Title: MACROD1 (Macro domain-containing protein) in Felis catus [A0ABI8AKX7]

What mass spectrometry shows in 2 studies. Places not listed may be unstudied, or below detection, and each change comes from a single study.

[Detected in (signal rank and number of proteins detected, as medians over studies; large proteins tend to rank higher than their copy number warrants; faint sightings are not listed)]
- skeletal muscle	no. 110 of 2100 (1 study)
- renal cortex	no. 870 of 2600 (1 study)
- renal medulla	no. 1100 of 2400 (1 study)